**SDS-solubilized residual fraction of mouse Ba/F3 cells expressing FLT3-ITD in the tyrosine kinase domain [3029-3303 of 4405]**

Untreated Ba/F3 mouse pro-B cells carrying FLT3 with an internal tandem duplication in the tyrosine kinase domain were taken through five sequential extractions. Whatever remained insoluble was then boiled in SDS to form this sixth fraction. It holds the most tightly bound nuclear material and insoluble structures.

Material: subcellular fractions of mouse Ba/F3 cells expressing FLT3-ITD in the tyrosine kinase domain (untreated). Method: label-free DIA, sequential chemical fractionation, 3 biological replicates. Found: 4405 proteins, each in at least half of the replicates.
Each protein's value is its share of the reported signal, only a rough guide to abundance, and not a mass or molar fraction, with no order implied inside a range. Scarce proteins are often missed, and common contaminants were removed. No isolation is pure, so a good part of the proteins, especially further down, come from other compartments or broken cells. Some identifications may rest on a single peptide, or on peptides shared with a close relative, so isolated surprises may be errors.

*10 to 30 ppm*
1700021F05Rik
Aak1 AP2-associated protein kinase 1; known location: cell membrane and membrane
Aars2 Alanine--tRNA ligase, mitochondrial; known location: mitochondrion
Abhd10 Palmitoyl-protein thioesterase ABHD10, mitochondrial; known location: mitochondrion
Abi1 Abl interactor 1; known location: cytoplasm and nucleus
Abraxas2 BRISC complex subunit Abraxas 2; known location: cytoplasm and nucleus
Acbd3 Golgi resident protein GCP60; known location: Golgi and mitochondrion
Acsf3 Malonate--CoA ligase ACSF3, mitochondrial; known location: mitochondrion
Acsl1 Long-chain-fatty-acid--CoA ligase 1; known location: mitochondrion and peroxisome
Actr8 Actin-related protein 8; known location: nucleus and chromosome
Agfg1 Arf-GAP domain and FG repeat-containing protein 1; known location: nucleus and cytoplasmic vesicle
Agfg2 Arf-GAP domain and FG repeat-containing protein 2
Agpat5 1-acyl-sn-glycerol-3-phosphate acyltransferase epsilon; known location: endoplasmic reticulum and nucleus
Aimp2 Aminoacyl tRNA synthase complex-interacting multifunctional protein 2; known location: cytoplasm and cytosol
Ankhd1
Ap1g1 AP-1 complex subunit gamma-1; known location: Golgi and cytoplasmic vesicle
Arhgap26 Rho GTPase-activating protein 26; known location: cell junction and focal adhesion
Arrb1 Beta-arrestin-1; known location: cytoplasm and nucleus
Asf1a Histone chaperone ASF1A; known location: nucleus and chromosome
Asf1b Histone chaperone ASF1B; known location: nucleus and cytoplasm
Atg3 Ubiquitin-like-conjugating enzyme ATG3; known location: cytoplasm
Atp6v1e1 V-type proton ATPase subunit E 1; known location: apical cell membrane and cytoplasmic vesicle
Atp6v1g1 V-type proton ATPase subunit G 1; known location: apical cell membrane
B3galt6 Beta-1,3-galactosyltransferase 6; known location: Golgi
Banp Protein BANP; known location: nucleus and cytoplasm
Bap1 Ubiquitin carboxyl-terminal hydrolase BAP1; known location: cytoplasm and nucleus
Bcorl1 BCL-6 corepressor-like protein 1; known location: nucleus
Bnip3l BCL2/adenovirus E1B 19 kDa protein-interacting protein 3-like; known location: nucleus and endoplasmic reticulum
Brca1 Breast cancer type 1 susceptibility protein homolog; known location: nucleus and chromosome
Brcc3 Lys-63-specific deubiquitinase BRCC36; known location: nucleus and cytoplasm
Btf3l4 Transcription factor BTF3 homolog 4
Cactin Splicing factor Cactin; known location: nucleus and cytoplasm
Carm1 Histone-arginine methyltransferase CARM1; known location: nucleus and cytoplasm
Casp8 Caspase-8; known location: cytoplasm and nucleus
Cblb E3 ubiquitin-protein ligase CBL-B; known location: cytoplasm
Ccdc50 Coiled-coil domain-containing protein 50; known location: cytoplasm
Ccnt1 Cyclin-T1; known location: nucleus
Cd63 CD63 antigen; known location: cell membrane and lysosome
Cd68 Macrosialin; known location: endosome membrane and lysosome
Cdc16 Cell division cycle protein 16 homolog
Cdc27 Cell division cycle protein 27 homolog; known location: nucleus and cytoplasm
Cdca3 Cell division cycle-associated protein 3; known location: cytoplasm and cytosol
Cdk13 Cyclin-dependent kinase 13; known location: nucleus
Cemip2 Cell surface hyaluronidase; known location: cell membrane
Cenps Centromere protein S; known location: nucleus and chromosome
Chtf18 Chromosome transmission fidelity protein 18 homolog; known location: nucleus
Cops7a COP9 signalosome complex subunit 7a; known location: cytoplasm and nucleus
Cox20 Cytochrome c oxidase assembly protein COX20, mitochondrial; known location: mitochondrion
Cpox Oxygen-dependent coproporphyrinogen-III oxidase, mitochondrial; known location: mitochondrion
Crat Carnitine O-acetyltransferase; known location: endoplasmic reticulum and peroxisome
Crocc Rootletin; known location: cytoplasm and cytoskeleton
Csf2rb Cytokine receptor common subunit beta; known location: membrane
Ctsd Cathepsin D; known location: lysosome and melanosome
Cul3 Cullin-3; known location: nucleus and Golgi
Cyfip1 Cytoplasmic FMR1-interacting protein 1; known location: cytoplasm and perinuclear region
Cyp20a1 Cytochrome P450 20A1; known location: membrane
Derl1 Derlin-1; known location: endoplasmic reticulum
Dhrs1 Dehydrogenase/reductase SDR family member 1; known location: endoplasmic reticulum
Dlgap5 Disks large-associated protein 5; known location: nucleus and cytoplasm
Dnmt3b DNA (cytosine-5)-methyltransferase 3B; known location: nucleus
Dok3 Docking protein 3; known location: cytoplasm and cell membrane
Eef1a2 Elongation factor 1-alpha 2; known location: endoplasmic reticulum
Efr3a Protein EFR3 homolog A; known location: cell membrane and cytoplasm
Eif2ak2 Interferon-induced, double-stranded RNA-activated protein kinase; known location: cytoplasm and nucleus
Eif2b3
Eif2b5 Translation initiation factor eIF2B subunit epsilon; known location: cytoplasm and cytosol
Eif4enif1 Eukaryotic translation initiation factor 4E transporter; known location: cytoplasm and nucleus
Elf2 ETS-related transcription factor Elf-2; known location: nucleus
Eloc Elongin-C; known location: nucleus
Elovl1 Very long chain fatty acid elongase 1; known location: endoplasmic reticulum
Elp1 Elongator complex protein 1; known location: cytoplasm and nucleus
Endod1 Endonuclease domain-containing 1 protein; known location: secreted
Enkd1 Enkurin domain-containing protein 1; known location: cytoplasm and cytoskeleton
Esrra Steroid hormone receptor ERR1; known location: nucleus and cytoplasm
Ethe1 Persulfide dioxygenase ETHE1, mitochondrial; known location: cytoplasm and nucleus
Exoc3 Exocyst complex component 3; known location: cytoplasm and perinuclear region
Fam168a Protein FAM168A
Fam32a Protein FAM32A; known location: nucleus
Fam45a
Fancd2 Fanconi anemia group D2 protein homolog; known location: nucleus
Fanci Fanconi anemia group I protein homolog; known location: nucleus and cytoplasm
Foxk1 Forkhead box protein K1; known location: nucleus and cytoplasm
Foxk2 Forkhead box protein K2; known location: nucleus and cytoplasm
Fryl
Gabpa GA-binding protein alpha chain; known location: nucleus
Gnpnat1 Glucosamine 6-phosphate N-acetyltransferase; known location: Golgi and endosome membrane
Gpatch11 G patch domain-containing protein 11; known location: chromosome and centromere
Grsf1 G-rich sequence factor 1; known location: mitochondrion
Gtf2f1 General transcription factor IIF subunit 1; known location: nucleus
Gtf2ird1 General transcription factor II-I repeat domain-containing protein 1; known location: nucleus
Gtf3c2 General transcription factor 3C polypeptide 2; known location: nucleus
Gtpbp8 GTP-binding protein 8
Guf1 Translation factor Guf1, mitochondrial; known location: mitochondrion
Hax1 HCLS1-associated protein X-1; known location: mitochondrion and endoplasmic reticulum
Hip1 Huntingtin-interacting protein 1; known location: cytoplasm and nucleus
Hmgxb4
Hsd17b11 Estradiol 17-beta-dehydrogenase 11; known location: endoplasmic reticulum and lipid droplet
Htatsf1 17S U2 SnRNP complex component HTATSF1; known location: nucleus and chromosome
Iars2 Isoleucine--tRNA ligase, mitochondrial; known location: mitochondrion
Icam2 Intercellular adhesion molecule 2; known location: membrane and cell projection
Ifitm2 Interferon-induced transmembrane protein 2; known location: cell membrane and lysosome
Igf1r Insulin-like growth factor 1 receptor; known location: cell membrane
Impad1
Ing1 Inhibitor of growth protein 1; known location: nucleus
Inip SOSS complex subunit C; known location: nucleus
Ints14 Integrator complex subunit 14; known location: nucleus
Irf2 Interferon regulatory factor 2; known location: nucleus
Jade1 Protein Jade-1; known location: nucleus and chromosome
Jade2 E3 ubiquitin-protein ligase Jade-2
Jun Transcription factor Jun; known location: nucleus
Kat8 Histone acetyltransferase KAT8; known location: nucleus and chromosome
Kdm4a Lysine-specific demethylase 4A; known location: nucleus
Kdm5a Lysine-specific demethylase 5A; known location: nucleus and nucleolus
Kifc1 Kinesin-like protein KIFC1; known location: nucleus and cytoplasm
Kifc5b
Kpna6 Importin subunit alpha-7; known location: cytoplasm
Kras GTPase KRas; known location: cell membrane and endomembrane system
L3mbtl3 Lethal(3)malignant brain tumor-like protein 3; known location: nucleus
Lamtor3 Ragulator complex protein LAMTOR3; known location: late endosome membrane
Lars2 Probable leucine--tRNA ligase, mitochondrial; known location: mitochondrion
Ldah Lipid droplet-associated hydrolase; known location: lipid droplet and endoplasmic reticulum
Lin9 Protein lin-9 homolog; known location: nucleus and nucleoplasm
Lmf2 Lipase maturation factor 2; known location: endoplasmic reticulum
Lrch3 DISP complex protein LRCH3; known location: cytoplasm
Lrp1b Low-density lipoprotein receptor-related protein 1B; known location: membrane
Lrrk1 Leucine-rich repeat serine/threonine-protein kinase 1; known location: cytoplasm and cell membrane
Lsm1 U6 snRNA-associated Sm-like protein LSm1; known location: cytoplasm and p-body
Mad2l1bp MAD2L1-binding protein; known location: nucleus and nucleoplasm
Maip1 m-AAA protease-interacting protein 1, mitochondrial; known location: mitochondrion
Mau2 MAU2 chromatid cohesion factor homolog; known location: nucleus and nucleoplasm
Med13 Mediator of RNA polymerase II transcription subunit 13; known location: nucleus
Med17 Mediator of RNA polymerase II transcription subunit 17; known location: nucleus
Med25 Mediator of RNA polymerase II transcription subunit 25; known location: nucleus
Med27 Mediator of RNA polymerase II transcription subunit 27; known location: nucleus
Med6 Mediator of RNA polymerase II transcription subunit 6; known location: nucleus
Mettl14 N(6)-adenosine-methyltransferase non-catalytic subunit METTL14; known location: nucleus
Mettl16 RNA N(6)-adenosine-methyltransferase METTL16; known location: nucleus and cytoplasm
Mical1 [F-actin]-monooxygenase MICAL1; known location: cytoplasm and cytoskeleton
Micos10 MICOS complex subunit Mic10; known location: mitochondrion
Mospd1 Motile sperm domain-containing protein 1; known location: endoplasmic reticulum and Golgi
Mpp1 55 kDa erythrocyte membrane protein; known location: cell membrane and cell projection
Mrm1 rRNA methyltransferase 1, mitochondrial; known location: mitochondrion
Mrpl10 Large ribosomal subunit protein uL10m; known location: mitochondrion
Mrpl13 Large ribosomal subunit protein uL13m; known location: mitochondrion
Mrpl15 Large ribosomal subunit protein uL15m; known location: mitochondrion
Mrpl16 Large ribosomal subunit protein uL16m; known location: mitochondrion
Mrpl32 Large ribosomal subunit protein bL32m; known location: mitochondrion
Mrpl48 Large ribosomal subunit protein mL48; known location: mitochondrion
Mrps25 Small ribosomal subunit protein mS25; known location: mitochondrion
Mrps33 Small ribosomal subunit protein mS33; known location: mitochondrion
Mrps36
Msh3 DNA mismatch repair protein Msh3
Msmo1 Methylsterol monooxygenase 1; known location: endoplasmic reticulum
Nans N-acetylneuraminate-9-phosphate synthase; known location: cytoplasm
Napg Gamma-soluble NSF attachment protein; known location: membrane and Golgi
Nck1 SH2/SH3 adapter protein Nck1; known location: cytoplasm and endoplasmic reticulum
Ndufb9 NADH dehydrogenase [ubiquinone] 1 beta subcomplex subunit 9; known location: mitochondrion
Necap2 Adaptin ear-binding coat-associated protein 2; known location: cytoplasmic vesicle and clathrin-coated vesicle membrane
Nemf Ribosome quality control complex subunit NEMF; known location: cytoplasm and cytosol
Nemp1 Nuclear envelope integral membrane protein 1; known location: nucleus
Nme6 Nucleoside diphosphate kinase 6
Nop9 Nucleolar protein 9
Nt5c 5'(3')-deoxyribonucleotidase, cytosolic type; known location: cytoplasm
Nudt8 Mitochondrial coenzyme A diphosphatase NUDT8; known location: mitochondrion
Olr1 Oxidized low-density lipoprotein receptor 1; known location: cell membrane and membrane raft
Otud6b Deubiquitinase OTUD6B
Oxnad1 Oxidoreductase NAD-binding domain-containing protein 1
Parp2 Poly [ADP-ribose] polymerase 2; known location: nucleus and chromosome
Pcnt Pericentrin; known location: cytoplasm and cytoskeleton
Pgghg Protein-glucosylgalactosylhydroxylysine glucosidase
Phf20l1 PHD finger protein 20-like protein 1; known location: nucleus
Phf21a PHD finger protein 21A; known location: nucleus
Pigb GPI alpha-1,2-mannosyltransferase 3; known location: endoplasmic reticulum
Pithd1 PITH domain-containing protein 1; known location: cytoplasm
Pitpnb Phosphatidylinositol transfer protein beta isoform; known location: Golgi and endoplasmic reticulum
Plp2 Proteolipid protein 2; known location: membrane
Plpp6 Polyisoprenoid diphosphate/phosphate phosphohydrolase PLPP6; known location: endoplasmic reticulum and nucleus
Plscr1 Phospholipid scramblase 1; known location: cell membrane and nucleus
Polr2f DNA-directed RNA polymerases I, II, and III subunit RPABC2; known location: nucleus and nucleolus
Pphln1 Periphilin-1; known location: nucleus and cytoplasm
Ppp2r1b Serine/threonine-protein phosphatase 2A 65 kDa regulatory subunit A beta isoform
Ppp4c Serine/threonine-protein phosphatase 4 catalytic subunit; known location: cytoplasm and nucleus
Prcc
Prim1 DNA primase small subunit
Prkar2a cAMP-dependent protein kinase type II-alpha regulatory subunit; known location: cytoplasm and cell membrane
Prkdc DNA-dependent protein kinase catalytic subunit; known location: nucleus and nucleolus
Prkra Interferon-inducible double-stranded RNA-dependent protein kinase activator A; known location: cytoplasm and perinuclear region
Prkrip1 PRKR-interacting protein 1; known location: nucleus and nucleolus
Prrc1 Protein PRRC1; known location: Golgi and cytoplasm
Prx Periaxin; known location: cell membrane and cell junction
Ptcd2 Pentatricopeptide repeat-containing protein 2, mitochondrial; known location: mitochondrion
Ptcd3 Small ribosomal subunit protein mS39; known location: mitochondrion
Pum1 Pumilio homolog 1; known location: cytoplasm and p-body
R3hdm1
Rap2b Ras-related protein Rap-2b; known location: recycling endosome membrane
Rasa2 Ras GTPase-activating protein 2; known location: cell membrane
Rbm15b Putative RNA-binding protein 15B; known location: nucleus and nucleoplasm
Recql ATP-dependent DNA helicase Q1; known location: nucleus
Rest RE1-silencing transcription factor; known location: nucleus and cytoplasm
Rgs19 Regulator of G-protein signaling 19; known location: membrane
Rlim E3 ubiquitin-protein ligase RLIM; known location: nucleus
Rnf130 E3 ubiquitin-protein ligase RNF130; known location: membrane and cytoplasm
Rnf5 E3 ubiquitin-protein ligase RNF5; known location: cell membrane and mitochondrion
Rps6ka4 Ribosomal protein S6 kinase alpha-4; known location: nucleus
Rtf1 RNA polymerase-associated protein RTF1 homolog; known location: nucleus and nucleoplasm
Rtfdc1
S100a13 Protein S100-A13; known location: cytoplasm and secreted
Sart3 Spliceosome associated factor 3, U4/U6 recycling protein; known location: nucleus and nucleoplasm
Scaf1 Splicing factor, arginine/serine-rich 19; known location: nucleus
Scd2 Stearoyl-CoA desaturase 2; known location: endoplasmic reticulum and microsome membrane
Scrib Protein scribble homolog; known location: cell membrane and cell junction
Sde2 Splicing regulator SDE2; known location: nucleus and cytoplasm
Sdhc Succinate dehydrogenase cytochrome b560 subunit, mitochondrial; known location: mitochondrion
Sdhd Succinate dehydrogenase [ubiquinone] cytochrome b small subunit, mitochondrial; known location: mitochondrion
Sec24b
Selenbp1 Methanethiol oxidase; known location: nucleus and cytoplasm
Setd3 Actin-histidine N-methyltransferase; known location: cytoplasm and nucleus
Siglec1 Sialoadhesin; known location: cell membrane and secreted
Sike1 Suppressor of IKBKE 1; known location: cytoplasm
Slc25a17 Peroxisomal membrane protein PMP34; known location: cytoplasm and peroxisome
Slc25a20 Mitochondrial carnitine/acylcarnitine carrier protein; known location: mitochondrion
Slc30a5 Proton-coupled zinc antiporter SLC30A5; known location: Golgi and cytoplasmic vesicle
Slc35e1 Solute carrier family 35 member E1; known location: membrane
Slc4a1ap
Smg9 Nonsense-mediated mRNA decay factor SMG9
Sp100 Nuclear autoantigen Sp-100; known location: nucleus and pml body
Sp140
Spats2 Spermatogenesis-associated serine-rich protein 2; known location: cytoplasm
Sqstm1 Sequestosome-1; known location: cytoplasmic vesicle and autophagosome
St3gal4 CMP-N-acetylneuraminate-beta-galactosamide-alpha-2,3-sialyltransferase 4; known location: Golgi
Stx16 Syntaxin-16; known location: Golgi
Stx4 Syntaxin-4; known location: cell membrane and cell projection
Tacc3 Transforming acidic coiled-coil-containing protein 3; known location: cytoplasm and cytoskeleton
Taf10 Transcription initiation factor TFIID subunit 10; known location: nucleus
Taf11 Transcription initiation factor TFIID subunit 11; known location: nucleus
Taf2 Transcription initiation factor TFIID subunit 2; known location: nucleus
Taf6l TAF6-like RNA polymerase II p300/CBP-associated factor-associated factor 65 kDa subunit 6L; known location: nucleus
Tamm41 Phosphatidate cytidylyltransferase, mitochondrial; known location: mitochondrion
Tbl1xr1 F-box-like/WD repeat-containing protein TBL1XR1; known location: nucleus
Tec Tyrosine-protein kinase Tec; known location: cytoplasm and cell membrane
Tefm Transcription elongation factor, mitochondrial; known location: mitochondrion
Tenm1 Teneurin-1; known location: cell membrane and cytoplasm
Tfb1m Dimethyladenosine transferase 1, mitochondrial; known location: mitochondrion
Tia1 Cytotoxic granule associated RNA binding protein TIA1; known location: nucleus and cytoplasm
Timeless Protein timeless homolog; known location: nucleus and chromosome
Tmem201 Transmembrane protein 201; known location: nucleus
Trim27 Zinc finger protein RFP; known location: nucleus and cytoplasm
Tsnax Translin-associated protein X; known location: cytoplasm and perinuclear region
Ttll12 Tubulin--tyrosine ligase-like protein 12; known location: cytoplasm and midbody
Tubg1 Tubulin gamma-1 chain; known location: cytoplasm and cytoskeleton
Txndc17 Thioredoxin domain-containing protein 17; known location: cytoplasm
Txnip Thioredoxin-interacting protein; known location: cytoplasm
Ube2a Ubiquitin-conjugating enzyme E2 A; known location: late endosome and lysosome
Ubn1 Ubinuclein-1; known location: nucleus and nucleoplasm
Usp16 Ubiquitin carboxyl-terminal hydrolase 16; known location: nucleus and cytoplasm
Vkorc1 Vitamin K epoxide reductase complex subunit 1; known location: endoplasmic reticulum
Vps26b Vacuolar protein sorting-associated protein 26B; known location: cytoplasm and membrane
Vps35l VPS35 endosomal protein-sorting factor-like; known location: membrane and endosome
Vti1a Vesicle transport through interaction with t-SNAREs homolog 1A; known location: Golgi
Washc2 WASH complex subunit 2; known location: early endosome membrane and cell membrane
Wdr55 WD repeat-containing protein 55; known location: nucleus and nucleolus
Wdr76 WD repeat-containing protein 76
Yeats4 YEATS domain-containing protein 4; known location: nucleus
Yipf5 Protein YIPF5; known location: Golgi and cytoplasmic vesicle
Zbtb33 Transcriptional regulator Kaiso; known location: nucleus
Zbtb7a Zinc finger and BTB domain-containing protein 7A; known location: nucleus
Zcrb1 Zinc finger CCHC-type and RNA-binding motif-containing protein 1; known location: nucleus and nucleoplasm
Zfc3h1
Zfp263
Zhx1 Zinc fingers and homeoboxes protein 1; known location: nucleus
Zmpste24 CAAX prenyl protease 1 homolog; known location: endoplasmic reticulum and nucleus
Zmym3 Zinc finger MYM-type protein 3; known location: nucleus
Znf598 E3 ubiquitin-protein ligase ZNF598; known location: cytoplasm and cytosol
Znf622 Cytoplasmic 60S subunit biogenesis factor ZNF622; known location: cytoplasm and nucleus
Znf687 Zinc finger protein 687; known location: cytoplasm and nucleus